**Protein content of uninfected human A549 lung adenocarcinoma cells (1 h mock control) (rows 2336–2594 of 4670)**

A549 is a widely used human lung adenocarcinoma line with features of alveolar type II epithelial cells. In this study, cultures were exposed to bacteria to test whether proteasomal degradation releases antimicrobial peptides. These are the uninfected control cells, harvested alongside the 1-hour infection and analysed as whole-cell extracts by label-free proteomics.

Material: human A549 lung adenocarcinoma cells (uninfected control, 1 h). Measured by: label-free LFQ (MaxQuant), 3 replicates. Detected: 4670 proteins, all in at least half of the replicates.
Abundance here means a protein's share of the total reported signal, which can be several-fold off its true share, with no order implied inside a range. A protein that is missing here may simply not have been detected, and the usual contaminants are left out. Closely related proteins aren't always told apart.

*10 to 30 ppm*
AAGAB – Alpha- and gamma-adaptin-binding protein p34
AAR2 – Protein AAR2 homolog
ABCB6 – ATP-binding cassette sub-family B member 6
ABRACL – Costars family protein ABRACL
AGO2 – Protein argonaute-2
ALDH4A1 – Delta-1-pyrroline-5-carboxylate dehydrogenase, mitochondrial
ARIH1 – E3 ubiquitin-protein ligase ARIH1
ATG7 – Ubiquitin-like modifier-activating enzyme ATG7
ATRX – Transcriptional regulator ATRX
B4GALT1 – Beta-1,4-galactosyltransferase 1
BCL2L1 – Bcl-2-like protein 1
BICC1 – Protein bicaudal C homolog 1
BLM – RecQ-like DNA helicase BLM
BPNT2 – Golgi-resident adenosine 3',5'-bisphosphate 3'-phosphatase
C11orf98 – Uncharacterized protein C11orf98
CAB39 – Calcium-binding protein 39
CAVIN2 – Caveolae-associated protein 2
CD2BP2 – CD2 antigen cytoplasmic tail-binding protein 2
CDC123 – Translation initiation factor eIF2 assembly protein
CDS2 – Phosphatidate cytidylyltransferase 2
CHCHD4 – Mitochondrial intermembrane space import and assembly protein 40
CHP1 – Calcineurin B homologous protein 1
CHTOP – Chromatin target of PRMT1 protein
CIP2A – Protein CIP2A
CLNS1A – Methylosome subunit pICln
CLTB – Clathrin light chain B
CMSS1 – Protein CMSS1
CNPY3 – Protein canopy homolog 3
COQ8B – Atypical kinase COQ8B, mitochondrial
CRNKL1 – Crooked neck-like protein 1
CSNK1D/CSNK1E – Casein kinase I isoform delta
CTNNA2 – Catenin alpha-2
CTSA – Lysosomal protective protein
CUL2 – Cullin-2
CWF19L1 – CWF19-like protein 1
CYB5R1 – NADH-cytochrome b5 reductase 1
CYBC1 – Cytochrome b-245 chaperone 1
CYP4F11 – Cytochrome P450 4F11
CYP51A1 – Lanosterol 14-alpha demethylase
DCTD – Deoxycytidylate deaminase
DDRGK1 – DDRGK domain-containing protein 1
DDX10 – Probable ATP-dependent RNA helicase DDX10
DENND10/DENND10P1 – DENN domain-containing protein 10
DHX8 – ATP-dependent RNA helicase DHX8
DIP2B – Disco-interacting protein 2 homolog B
DNAAF10 – Dynein axonemal assembly factor 10
DNAJB12 – DnaJ homolog subfamily B member 12
DYNLT1 – Dynein light chain Tctex-type 1
ECE1 – Endothelin-converting enzyme 1
ECHDC1 – Ethylmalonyl-CoA decarboxylase
EEF1E1 – Eukaryotic translation elongation factor 1 epsilon-1
EHD4 – EH domain-containing protein 4
ELP2 – Elongator complex protein 2
EML2 – Echinoderm microtubule-associated protein-like 2
EPS15L1 – Epidermal growth factor receptor substrate 15-like 1
EPS8 – Epidermal growth factor receptor kinase substrate 8
ERAL1 – GTPase Era, mitochondrial
ERAP1 – Endoplasmic reticulum aminopeptidase 1
ERLEC1 – Endoplasmic reticulum lectin 1
EXOC2 – Exocyst complex component 2
FAF1 – FAS-associated factor 1
FIP1L1 – Pre-mRNA 3'-end-processing factor FIP1
FKBP15 – FK506-binding protein 15
FKBP5 – Peptidyl-prolyl cis-trans isomerase FKBP5
FKBP8 – Peptidyl-prolyl cis-trans isomerase FKBP8
FTH1 – Ferritin heavy chain
GALNT7 – N-acetylgalactosaminyltransferase 7
GATD3 – Glutamine amidotransferase-like class 1 domain-containing protein 3, mitochondrial
GGCT – Gamma-glutamylcyclotransferase
GMPR2 – GMP reductase 2
GPAA1 – GPI-anchor transamidase component GPAA1
GPX8 – Probable glutathione peroxidase 8
GTF3C3 – General transcription factor 3C polypeptide 3
GTPBP10 – GTP-binding protein 10
GYG1 – Glycogenin-1
HAGH – Hydroxyacylglutathione hydrolase, mitochondrial
HARS2 – Histidine--tRNA ligase, mitochondrial
HDGFL2 – Hepatoma-derived growth factor-related protein 2
HIP1 – Huntingtin-interacting protein 1
IQSEC1 – IQ motif and SEC7 domain-containing protein 1
IRGQ – Immunity-related GTPase family Q protein
ISOC1 – Isochorismatase domain-containing protein 1
KDELR1 – ER lumen protein-retaining receptor 1
KIF13B – Kinesin-like protein KIF13B
KLC2 – Kinesin light chain 2
KNOP1 – Lysine-rich nucleolar protein 1
L2HGDH – L-2-hydroxyglutarate dehydrogenase, mitochondrial
LARP4B – La-related protein 4B
LEMD2 – LEM domain-containing protein 2
LLGL2 – LLGL scribble cell polarity complex component 2
LRPAP1 – Alpha-2-macroglobulin receptor-associated protein
LRRC40 – Leucine-rich repeat-containing protein 40
MAP3K20 – Mitogen-activated protein kinase kinase kinase 20
MAPRE2 – Microtubule-associated protein RP/EB family member 2
METTL3 – N(6)-adenosine-methyltransferase catalytic subunit METTL3
MICOS13 – MICOS complex subunit MIC13
MICU1 – Calcium uptake protein 1, mitochondrial
MIPEP – Mitochondrial intermediate peptidase
MMUT – Methylmalonyl-CoA mutase, mitochondrial
MOB4 – MOB-like protein phocein
MRPL16 – Large ribosomal subunit protein uL16m
MRPL24 – Large ribosomal subunit protein uL24m
MRPL47 – Large ribosomal subunit protein uL29m
MRPL55 – Large ribosomal subunit protein mL55
MRPS11 – Small ribosomal subunit protein uS11m
MRPS2 – Small ribosomal subunit protein uS2m
MTOR – Serine/threonine-protein kinase mTOR
MTX1 – Metaxin-1
MUC5B – Mucin-5B
MVK – Mevalonate kinase
MYO5A – Unconventional myosin-Va
NADK2 – NAD kinase 2, mitochondrial
NCOR2 – Nuclear receptor corepressor 2
NDUFA13 – NADH dehydrogenase [ubiquinone] 1 alpha subcomplex subunit 13
NDUFA6 – NADH dehydrogenase [ubiquinone] 1 alpha subcomplex subunit 6
NDUFB7 – NADH dehydrogenase [ubiquinone] 1 beta subcomplex subunit 7
NDUFS5 – NADH dehydrogenase [ubiquinone] iron-sulfur protein 5
NEK9 – Serine/threonine-protein kinase Nek9
NENF – Neudesin
NFIC – Nuclear factor 1 C-type
NFU1 – NFU1 iron-sulfur cluster scaffold homolog, mitochondrial
NHERF2 – Na(+)/H(+) exchange regulatory cofactor NHE-RF2
NIPSNAP2 – Protein NipSnap homolog 2
NIPSNAP3A – Protein NipSnap homolog 3A
NIT1 – Deaminated glutathione amidase
NME3 – Nucleoside diphosphate kinase 3
NOP9 – Nucleolar protein 9
NR3C1 – Glucocorticoid receptor
NUBP2 – Cytosolic Fe-S cluster assembly factor NUBP2
NUDT4B/NUDT11/NUDT10/… – Diphosphoinositol polyphosphate phosphohydrolase NUDT4B
NUDT9 – ADP-ribose pyrophosphatase, mitochondrial
NUMBL – Numb-like protein
NUP35 – Nucleoporin NUP35
OCIAD2 – OCIA domain-containing protein 2
OCRL – Inositol polyphosphate 5-phosphatase OCRL
ORC3 – Origin recognition complex subunit 3
ORC4 – Origin recognition complex subunit 4
OSTF1 – Osteoclast-stimulating factor 1
OVCA2 – Esterase OVCA2
PAK1IP1 – p21-activated protein kinase-interacting protein 1
PATL1 – Protein PAT1 homolog 1
PCCA – Propionyl-CoA carboxylase alpha chain, mitochondrial
PCID2 – PCI domain-containing protein 2
PCYT1A – Choline-phosphate cytidylyltransferase A
PECR – Peroxisomal trans-2-enoyl-CoA reductase
PIGK – GPI-anchor transamidase
PIK3C2A – Phosphatidylinositol 4-phosphate 3-kinase C2 domain-containing subunit alpha
PIN4 – Peptidyl-prolyl cis-trans isomerase NIMA-interacting 4
PIP4K2C – Phosphatidylinositol 5-phosphate 4-kinase type-2 gamma
PKP3 – Plakophilin-3
PNO1 – RNA-binding protein PNO1
POLA2 – DNA polymerase alpha subunit B
POLDIP3 – Polymerase delta-interacting protein 3
POLR1E – DNA-directed RNA polymerase I subunit RPA49
POLR1G – DNA-directed RNA polymerase I subunit RPA34
POLR2C – DNA-directed RNA polymerase II subunit RPB3
PPIH – Peptidyl-prolyl cis-trans isomerase H
PPP1CC – Serine/threonine-protein phosphatase PP1-gamma catalytic subunit
PQBP1 – Polyglutamine-binding protein 1
PRIM1 – DNA primase small subunit
PRIM2 – DNA primase large subunit
PRKAG1 – 5'-AMP-activated protein kinase subunit gamma-1
QNG1 – Queuosine 5'-phosphate N-glycosylase/hydrolase
RAB13 – Ras-related protein Rab-13
RACGAP1 – Rac GTPase-activating protein 1
RAD18 – E3 ubiquitin-protein ligase RAD18
RAP1GDS1 – Rap1 GTPase-GDP dissociation stimulator 1
RBM19 – Probable RNA-binding protein 19
RBM42 – RNA-binding protein 42
RCOR1/RCOR3 – REST corepressor 1
RDH10 – Retinol dehydrogenase 10
RELA – Transcription factor p65
RETSAT – All-trans-retinol 13,14-reductase
RFC4 – Replication factor C subunit 4
RHOT1 – Mitochondrial Rho GTPase 1
RIDA – 2-iminobutanoate/2-iminopropanoate deaminase
RNF40 – E3 ubiquitin-protein ligase BRE1B
ROMO1 – Reactive oxygen species modulator 1
RPA3 – Replication protein A 14 kDa subunit
RPE – Ribulose-phosphate 3-epimerase
RPL39P5/RPL39 – Putative ribosomal protein eL39-like 5
RPRD2 – Regulation of nuclear pre-mRNA domain-containing protein 2
RRAGC/RRAGD – Ras-related GTP-binding protein C
RRAS2 – Ras-related protein R-Ras2
RRP15 – RRP15-like protein
RRP7A – Ribosomal RNA-processing protein 7 homolog A
RSU1 – Ras suppressor protein 1
SAAL1 – Protein SAAL1
SCARB1 – Scavenger receptor class B member 1
SCO1 – Protein SCO1 homolog, mitochondrial
SCRN2 – Secernin-2
SCYL1 – N-terminal kinase-like protein
SDE2 – Splicing regulator SDE2
SDF2L1 – Stromal cell-derived factor 2-like protein 1
SDSL – Serine dehydratase-like
SEC24B – Protein transport protein Sec24B
SEC62 – Translocation protein SEC62
SETD3 – Actin-histidine N-methyltransferase
SF3B6 – Splicing factor 3B subunit 6
SH3GL1 – Endophilin-A2
SLC27A4 – Long-chain fatty acid transport protein 4
SLC35B2 – Adenosine 3'-phospho 5'-phosphosulfate transporter 1
SLC39A14 – Metal cation symporter ZIP14
SLC4A7 – Sodium bicarbonate cotransporter 3
SLC7A11 – Cystine/glutamate transporter
SMAP1 – Stromal membrane-associated protein 1
SMARCA2 – SWI/SNF-related matrix-associated actin-dependent regulator of chromatin subfamily A member 2
SMARCD2 – SWI/SNF-related matrix-associated actin-dependent regulator of chromatin subfamily D member 2
SMNDC1 – Survival of motor neuron-related-splicing factor 30
SNX9 – Sorting nexin-9
SPART – Spartin
SPCS1 – Signal peptidase complex subunit 1
SPCS3 – Signal peptidase complex subunit 3
SPINT2 – Kunitz-type protease inhibitor 2
SRPK2 – SRSF protein kinase 2
STK38 – Serine/threonine-protein kinase 38
STRBP – Spermatid perinuclear RNA-binding protein
STRN3 – Striatin-3
STRN4 – Striatin-4
STXBP2 – Syntaxin-binding protein 2
SUGP2 – SURP and G-patch domain-containing protein 2
SYNJ2BP – Synaptojanin-2-binding protein
TACC1 – Transforming acidic coiled-coil-containing protein 1
TACC2 – Transforming acidic coiled-coil-containing protein 2
TBC1D5 – TBC1 domain family member 5
TCIRG1 – V-type proton ATPase 116 kDa subunit a 3
TMA7 – Translation machinery-associated protein 7
TMED4 – Transmembrane emp24 domain-containing protein 4
TMEM106B – Transmembrane protein 106B
TMEM256 – Transmembrane protein 256
TMEM70 – Transmembrane protein 70, mitochondrial
TMEM97 – Sigma intracellular receptor 2
TRIP6 – Thyroid receptor-interacting protein 6
TRUB1 – Pseudouridylate synthase TRUB1
TSPAN6 – Tetraspanin-6
TXN2 – Thioredoxin, mitochondrial
UBE2H – Ubiquitin-conjugating enzyme E2 H
UBFD1 – Ubiquitin domain-containing protein UBFD1
UBQLN2 – Ubiquilin-2
UHRF1 – E3 ubiquitin-protein ligase UHRF1
UNC93B1 – Protein unc-93 homolog B1
URB1 – Nucleolar pre-ribosomal-associated protein 1
USP3 – Ubiquitin carboxyl-terminal hydrolase 3
USP34 – Ubiquitin carboxyl-terminal hydrolase 34
USP47 – Ubiquitin carboxyl-terminal hydrolase 47
UTP3 – Something about silencing protein 10
VPS45 – Vacuolar protein sorting-associated protein 45
VTA1 – Vacuolar protein sorting-associated protein VTA1 homolog
WASF2 – Actin-binding protein WASF2
WDR33 – pre-mRNA 3' end processing protein WDR33
WDR46 – WD repeat-containing protein 46
WDR74 – WD repeat-containing protein 74
YTHDF2 – YTH domain-containing family protein 2
ZC3H18 – Zinc finger CCCH domain-containing protein 18
ZC3H4 – Zinc finger CCCH domain-containing protein 4
ZFPL1 – Zinc finger protein-like 1
ZNF512 – Zinc finger protein 512
ZRANB2 – Zinc finger Ran-binding domain-containing protein 2
ZZEF1 – Zinc finger ZZ-type and EF-hand domain-containing protein 1